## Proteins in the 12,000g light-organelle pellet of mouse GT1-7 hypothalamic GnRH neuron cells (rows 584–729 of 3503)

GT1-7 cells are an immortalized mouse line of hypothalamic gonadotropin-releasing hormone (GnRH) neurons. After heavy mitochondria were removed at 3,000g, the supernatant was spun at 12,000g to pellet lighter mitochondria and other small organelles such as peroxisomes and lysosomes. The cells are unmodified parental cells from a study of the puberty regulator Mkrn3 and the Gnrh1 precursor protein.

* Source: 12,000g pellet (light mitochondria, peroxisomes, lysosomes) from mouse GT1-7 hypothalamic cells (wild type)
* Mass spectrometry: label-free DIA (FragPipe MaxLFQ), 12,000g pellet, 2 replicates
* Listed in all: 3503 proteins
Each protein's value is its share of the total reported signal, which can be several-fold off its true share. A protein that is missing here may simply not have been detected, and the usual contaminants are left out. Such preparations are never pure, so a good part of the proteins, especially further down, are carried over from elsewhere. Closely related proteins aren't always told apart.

* Psmc4 (26S proteasome regulatory subunit 6B) [P54775] [390 ppm, usual location: cytoplasm and nucleus]
* Atp6v1d (V-type proton ATPase subunit D) [P57746] [390 ppm, usual location: membrane and cytoplasmic vesicle]
* Praf2 (PRA1 family protein 2) [Q9JIG8] [390 ppm, usual location: endosome membrane]
* Actr1a (Alpha-centractin) [P61164] [390 ppm, usual location: cytoplasm and cytoskeleton]
* Erp44 (Endoplasmic reticulum resident protein 44) [Q9D1Q6] [390 ppm, usual location: endoplasmic reticulum]
* Arhgdia (Rho GDP-dissociation inhibitor 1) [Q99PT1] [390 ppm, usual location: cytoplasm]
* Tmed4 (Transmembrane emp24 domain-containing protein 4) [Q8R1V4] [390 ppm, usual location: endoplasmic reticulum]
* Scamp3 (Secretory carrier-associated membrane protein 3) [O35609] [390 ppm, usual location: membrane]
* Emc3 (ER membrane protein complex subunit 3) [Q99KI3] [380 ppm, usual location: endoplasmic reticulum]
* Cct5 (T-complex protein 1 subunit epsilon) [P80316] [380 ppm, usual location: cytoplasm and cytoskeleton]
* G3bp2 (Ras GTPase-activating protein-binding protein 2) [P97379] [380 ppm, usual location: cytoplasm and stress granule]
* Sptan1 (Spectrin alpha chain, non-erythrocytic 1) [P16546] [380 ppm, usual location: cytoplasm and cytoskeleton]
* Maoa (Amine oxidase [flavin-containing] A) [Q64133] [380 ppm, usual location: mitochondrion]
* Sec63 (Translocation protein SEC63 homolog) [Q8VHE0] [380 ppm, usual location: endoplasmic reticulum]
* Ktn1 (Kinectin) [Q61595] [380 ppm, usual location: endoplasmic reticulum]
* Sod1 (Superoxide dismutase [Cu-Zn]) [P08228] [380 ppm, usual location: cytoplasm and nucleus]
* Rpl37 (Large ribosomal subunit protein eL37) [Q9D823] [380 ppm, usual location: cytoplasm]
* Prkaca (cAMP-dependent protein kinase catalytic subunit alpha) [P05132] [380 ppm, usual location: cytoplasm and cell membrane]
* Lbr (Delta(14)-sterol reductase LBR) [Q3U9G9] [380 ppm, usual location: nucleus and cytoplasm]
* Zyx (Zyxin) [Q62523] [380 ppm, usual location: cytoplasm and cytoskeleton]
* Tcp1 (T-complex protein 1 subunit alpha) [P11983] [380 ppm, usual location: cytoplasm and cytosol]
* Ano10 (Anoctamin-10) [Q8BH79] [380 ppm, usual location: cell membrane]
* Arl8b (ADP-ribosylation factor-like protein 8B) [Q9CQW2] [380 ppm, usual location: late endosome membrane and lysosome]
* Ctsb (Cathepsin B) [P10605] [380 ppm, usual location: lysosome and melanosome]
* Rab8a (Ras-related protein Rab-8A) [P55258] [380 ppm, usual location: cell membrane and Golgi]
* Uggt1 (UDP-glucose:glycoprotein glucosyltransferase 1) [Q6P5E4] [380 ppm, usual location: endoplasmic reticulum]
* Acot13 (Acyl-coenzyme A thioesterase 13) [Q9CQR4] [380 ppm, usual location: cytoplasm and cytosol]
* Fis1 (Mitochondrial fission 1 protein) [Q9CQ92] [380 ppm, usual location: mitochondrion and peroxisome]
* Eif3h (Eukaryotic translation initiation factor 3 subunit H) [Q91WK2] [380 ppm, usual location: cytoplasm]
* Khdrbs1 (KH domain-containing, RNA-binding, signal transduction-associated protein 1) [Q60749] [380 ppm, usual location: nucleus and cytoplasm]
* Ndufb3 (NADH dehydrogenase [ubiquinone] 1 beta subcomplex subunit 3) [Q9CQZ6] [380 ppm, usual location: mitochondrion]
* Rps9 (Small ribosomal subunit protein uS4) [Q6ZWN5] [380 ppm, usual location: cytoplasm and nucleus]
* Sts (Steryl-sulfatase) [P50427] [370 ppm, usual location: microsome membrane and endoplasmic reticulum]
* Psmd2 (26S proteasome non-ATPase regulatory subunit 2) [Q8VDM4] [370 ppm]
* Eif3f (Eukaryotic translation initiation factor 3 subunit F) [Q9DCH4] [370 ppm, usual location: cytoplasm]
* Comtd1 (Catechol O-methyltransferase domain-containing protein 1) [Q8BIG7] [370 ppm, usual location: membrane]
* Ndufs5 (NADH dehydrogenase [ubiquinone] iron-sulfur protein 5) [Q99LY9] [370 ppm, usual location: mitochondrion]
* Lrpprc (Leucine-rich PPR motif-containing protein, mitochondrial) [Q6PB66] [370 ppm, usual location: mitochondrion and nucleus]
* Ech1 (Delta(3,5)-Delta(2,4)-dienoyl-CoA isomerase, mitochondrial) [O35459] [370 ppm, usual location: mitochondrion and peroxisome]
* Sptbn1 (Spectrin beta chain, non-erythrocytic 1) [Q62261] [370 ppm, usual location: cytoplasm and cytoskeleton]
* Capza2 (F-actin-capping protein subunit alpha-2) [P47754] [370 ppm]
* Cd9 (CD9 antigen) [P40240] [370 ppm, usual location: cell membrane and membrane]
* Magt1 (Dolichyl-diphosphooligosaccharide--protein glycosyltransferase subunit MAGT1) [Q9CQY5] [370 ppm, usual location: cell membrane and endoplasmic reticulum]
* Rplp2 (Large ribosomal subunit protein P2) [P99027] [370 ppm]
* Csnk2b (Casein kinase II subunit beta) [P67871] [370 ppm, usual location: nucleus]
* Eif3b (Eukaryotic translation initiation factor 3 subunit B) [Q8JZQ9] [370 ppm, usual location: cytoplasm and stress granule]
* Cttn (Src substrate cortactin) [Q60598] [370 ppm, usual location: cytoplasm and cytoskeleton]
* Dnaja3 (DnaJ homolog subfamily A member 3, mitochondrial) [Q99M87] [370 ppm, usual location: mitochondrion and cytoplasm]
* Ndufa13 (NADH dehydrogenase [ubiquinone] 1 alpha subcomplex subunit 13) [Q9ERS2] [370 ppm, usual location: mitochondrion and nucleus]
* Tmem109 (Voltage-gated monoatomic cation channel TMEM109) [Q3UBX0] [370 ppm, usual location: nucleus and endoplasmic reticulum]
* Cers2 (Ceramide synthase 2) [Q924Z4] [370 ppm, usual location: endoplasmic reticulum]
* Tagln (Transgelin) [P37804] [370 ppm, usual location: cytoplasm]
* Slirp (SRA stem-loop-interacting RNA-binding protein, mitochondrial) [Q9D8T7] [360 ppm, usual location: mitochondrion and nucleus]
* Nono (Non-POU domain-containing octamer-binding protein) [Q99K48] [360 ppm, usual location: nucleus and nucleolus]
* Ptgfrn (Prostaglandin F2 receptor negative regulator) [Q9WV91] [360 ppm, usual location: endoplasmic reticulum and Golgi]
* Rab9a (Ras-related protein Rab-9A) [Q9R0M6] [360 ppm, usual location: cell membrane and endoplasmic reticulum]
* Eif3i (Eukaryotic translation initiation factor 3 subunit I) [Q9QZD9] [360 ppm, usual location: cytoplasm]
* Basp1 (Brain acid soluble protein 1) [Q91XV3] [360 ppm, usual location: cell membrane and cell projection]
* Ndufa2 (NADH dehydrogenase [ubiquinone] 1 alpha subcomplex subunit 2) [Q9CQ75] [360 ppm, usual location: mitochondrion]
* Septin2 (Septin-2) [P42208] [360 ppm, usual location: cytoplasm and cytoskeleton]
* Erh (Enhancer of rudimentary homolog) [P84089] [360 ppm, usual location: nucleus]
* Spcs2 (Signal peptidase complex subunit 2) [Q9CYN2] [350 ppm, usual location: endoplasmic reticulum]
* Pdia4 (Protein disulfide-isomerase A4) [P08003] [350 ppm, usual location: endoplasmic reticulum and melanosome]
* Hspe1 (10 kDa heat shock protein, mitochondrial) [Q64433] [350 ppm, usual location: mitochondrion]
* Pcbp2 (Poly(rC)-binding protein 2) [Q61990] [350 ppm, usual location: nucleus and cytoplasm]
* Cct7 (T-complex protein 1 subunit eta) [P80313] [350 ppm, usual location: cytoplasm]
* Hmgb2 (High mobility group protein B2) [P30681] [350 ppm, usual location: nucleus and chromosome]
* Glmp (Glycosylated lysosomal membrane protein) [Q9JHJ3] [350 ppm, usual location: lysosome]
* Rtcb (RNA-splicing ligase RtcB homolog) [Q99LF4] [350 ppm, usual location: nucleus and cytoplasm]
* Mtx2 (Metaxin-2) [O88441] [350 ppm, usual location: mitochondrion]
* Ncstn (Nicastrin) [P57716] [350 ppm, usual location: membrane and cytoplasmic vesicle membrane]
* Ankle2 (Ankyrin repeat and LEM domain-containing protein 2) [Q6P1H6] [350 ppm, usual location: endoplasmic reticulum]
* Pyhin1 (Pyrin and HIN domain-containing protein 1) [Q8BV49] [350 ppm, usual location: nucleus]
* Micos10 (MICOS complex subunit Mic10) [Q7TNS2] [350 ppm, usual location: mitochondrion]
* Asah1 (Acid ceramidase) [Q9WV54] [350 ppm, usual location: lysosome and secreted]
* Purb (Transcriptional regulator protein Pur-beta) [O35295] [350 ppm, usual location: nucleus]
* Txndc5 (Thioredoxin domain-containing protein 5) [Q91W90] [350 ppm, usual location: endoplasmic reticulum]
* Map4 (Microtubule-associated protein 4) [P27546] [350 ppm, usual location: cytoplasm and cytoskeleton]
* Adam10 (Disintegrin and metalloproteinase domain-containing protein 10) [O35598] [340 ppm, usual location: cell membrane and Golgi]
* Ctps1 (CTP synthase 1) [P70698] [340 ppm, usual location: cytoplasm and cytosol]
* Actr3 (Actin-related protein 3) [Q99JY9] [340 ppm, usual location: cytoplasm and cytoskeleton]
* Cstb (Cystatin-B) [Q62426] [340 ppm, usual location: cytoplasm]
* Psmd11 (26S proteasome non-ATPase regulatory subunit 11) [Q8BG32] [340 ppm]
* Atp1a4 (Sodium/potassium-transporting ATPase subunit alpha-4) [Q9WV27] [340 ppm, usual location: cell membrane]
* Atad1 (Outer mitochondrial transmembrane helix translocase) [Q9D5T0] [340 ppm, usual location: mitochondrion and peroxisome]
* Hdac1 (Histone deacetylase 1) [O09106] [340 ppm, usual location: nucleus]
* Clta (Clathrin light chain A) [O08585] [340 ppm, usual location: cytoplasmic vesicle membrane and membrane]
* Raet1e (Retinoic acid early-inducible protein 1-epsilon) [Q9CZQ6] [340 ppm, usual location: cell membrane]
* C4b (Complement C4-B) [P01029] [340 ppm, usual location: secreted and cell surface]
* Myo1c (Unconventional myosin-Ic) [Q9WTI7] [340 ppm, usual location: cytoplasm and nucleus]
* Rab1b (Ras-related protein Rab-1B) [Q9D1G1] [340 ppm, usual location: cytoplasm and membrane]
* Itgav (Integrin alpha-V) [P43406] [340 ppm, usual location: cell membrane and cell junction]
* H2ax (Histone H2AX) [P27661] [340 ppm, seen in 1 of 2, usual location: nucleus and chromosome]
* Pck2 (Phosphoenolpyruvate carboxykinase [GTP], mitochondrial) [Q8BH04] [340 ppm, usual location: mitochondrion]
* Ndufs1 (NADH-ubiquinone oxidoreductase 75 kDa subunit, mitochondrial) [Q91VD9] [340 ppm, usual location: mitochondrion]
* Tamm41 (Phosphatidate cytidylyltransferase, mitochondrial) [Q3TUH1] [330 ppm, usual location: mitochondrion]
* Slc25a11 (Mitochondrial 2-oxoglutarate/malate carrier protein) [Q9CR62] [330 ppm, usual location: mitochondrion]
* Plscr3 (Phospholipid scramblase 3) [Q9JIZ9] [330 ppm, usual location: mitochondrion and nucleus]
* Ndufaf2 (NADH dehydrogenase [ubiquinone] 1 alpha subcomplex assembly factor 2) [Q59J78] [330 ppm, usual location: mitochondrion]
* Ehd1 (EH domain-containing protein 1) [Q9WVK4] [330 ppm, usual location: recycling endosome membrane and early endosome membrane]
* Aldh18a1 (Delta-1-pyrroline-5-carboxylate synthase) [Q9Z110] [330 ppm, usual location: mitochondrion]
* Apool (MICOS complex subunit Mic27) [Q78IK4] [330 ppm, usual location: mitochondrion]
* Rab34 (Ras-related protein Rab-34) [Q64008] [330 ppm, usual location: cytoplasm and Golgi]
* Slc25a22 (Mitochondrial glutamate carrier 1) [Q9D6M3] [330 ppm, usual location: mitochondrion]
* Mapre1 (Microtubule-associated protein RP/EB family member 1) [Q61166] [330 ppm, usual location: cytoplasm and cytoskeleton]
* Cct4 (T-complex protein 1 subunit delta) [P80315] [330 ppm, usual location: cytoplasm and melanosome]
* Psmc2 (26S proteasome regulatory subunit 7) [P46471] [330 ppm, usual location: cytoplasm]
* Ndufa5 (NADH dehydrogenase [ubiquinone] 1 alpha subcomplex subunit 5) [Q9CPP6] [330 ppm, usual location: mitochondrion]
* Sec61a1 (Protein transport protein Sec61 subunit alpha isoform 1) [P61620] [330 ppm, usual location: endoplasmic reticulum]
* Pcmt1 (Protein-L-isoaspartate(D-aspartate) O-methyltransferase) [P23506] [330 ppm, usual location: cytoplasm and cytosol]
* Eif1 (Eukaryotic translation initiation factor 1) [P48024] [330 ppm, usual location: cytoplasm]
* Ergic1 (Endoplasmic reticulum-Golgi intermediate compartment protein 1) [Q9DC16] [330 ppm, usual location: endoplasmic reticulum and Golgi]
* Copa (Coatomer subunit alpha) [Q8CIE6] [330 ppm, usual location: cytoplasm and Golgi]
* Anpep (Aminopeptidase N) [P97449] [330 ppm, usual location: cell membrane]
* Upf1 (Regulator of nonsense transcripts 1) [Q9EPU0] [320 ppm, usual location: cytoplasm and p-body]
* Mpp1 (55 kDa erythrocyte membrane protein) [P70290] [320 ppm, usual location: cell membrane and cell projection]
* Susd2 (Sushi domain-containing protein 2) [Q9DBX3] [320 ppm, usual location: cell membrane]
* Fasn (Fatty acid synthase) [P19096] [320 ppm, usual location: cytoplasm and melanosome]
* Plec (Plectin) [Q9QXS1] [320 ppm, usual location: cytoplasm and cytoskeleton]
* Hip1 (Huntingtin-interacting protein 1) [Q8VD75] [320 ppm, usual location: cytoplasm and nucleus]
* Hnrnpm (Heterogeneous nuclear ribonucleoprotein M) [Q9D0E1] [320 ppm, usual location: nucleus]
* Ndufs8 (NADH dehydrogenase [ubiquinone] iron-sulfur protein 8, mitochondrial) [Q8K3J1] [320 ppm, usual location: mitochondrion]
* Nap1l4 (Nucleosome assembly protein 1-like 4) [Q78ZA7] [320 ppm, usual location: nucleus and cytoplasm]
* Prps1 (Ribose-phosphate pyrophosphokinase 1) [Q9D7G0] [320 ppm]
* Ncapd2 (Condensin complex subunit 1) [Q8K2Z4] [320 ppm, usual location: nucleus and cytoplasm]
* Eif4e (Eukaryotic translation initiation factor 4E) [P63073] [320 ppm, usual location: cytoplasm and p-body]
* Acsl4 (Long-chain-fatty-acid--CoA ligase 4) [Q9QUJ7] [320 ppm, usual location: mitochondrion and peroxisome]
* Rab1a (Ras-related protein Rab-1A) [P62821] [320 ppm, usual location: Golgi and endoplasmic reticulum]
* Clic1 (Chloride intracellular channel protein 1) [Q9Z1Q5] [310 ppm, usual location: nucleus and cytoplasm]
* Ppp1cb (Serine/threonine-protein phosphatase PP1-beta catalytic subunit) [P62141] [310 ppm, usual location: cytoplasm and nucleus]
* Scfd1 (Sec1 family domain-containing protein 1) [Q8BRF7] [310 ppm, usual location: cytoplasm and endoplasmic reticulum]
* Rab5a (Ras-related protein Rab-5A) [Q9CQD1] [310 ppm, usual location: cell membrane and early endosome membrane]
* Ogdh (2-oxoglutarate dehydrogenase complex component E1) [Q60597] [310 ppm, usual location: mitochondrion and nucleus]
* Cnn3 (Calponin-3) [Q9DAW9] [310 ppm]
* Btf3 (Transcription factor BTF3) [Q64152] [310 ppm, usual location: cytoplasm and nucleus]
* Eif4b (Eukaryotic translation initiation factor 4B) [Q8BGD9] [310 ppm]
* Sh3glb1 (Endophilin-B1) [Q9JK48] [310 ppm, usual location: cytoplasm and Golgi]
* Fech (Ferrochelatase, mitochondrial) [P22315] [310 ppm, usual location: mitochondrion]
* Cat (Catalase) [P24270] [310 ppm, usual location: peroxisome]
* Samhd1 (Deoxynucleoside triphosphate triphosphohydrolase SAMHD1) [Q60710] [310 ppm, usual location: nucleus and chromosome]
* Lars1 (Leucine--tRNA ligase, cytoplasmic) [Q8BMJ2] [310 ppm, usual location: cytoplasm]
* Dlst (Dihydrolipoyllysine-residue succinyltransferase component of 2-oxoglutarate dehydrogenase complex, mitochondrial) [Q9D2G2] [310 ppm, usual location: mitochondrion and nucleus]
* Clcn7 (H(+)/Cl(-) exchange transporter 7) [O70496] [310 ppm, usual location: lysosome]
* Tmem30a (Cell cycle control protein 50A) [Q8VEK0] [310 ppm, usual location: membrane and cell membrane]
* Lamb2 (Laminin subunit beta-2) [Q61292] [310 ppm, usual location: secreted and extracellular space]
* Stub1 (E3 ubiquitin-protein ligase CHIP) [Q9WUD1] [310 ppm, usual location: cytoplasm and nucleus]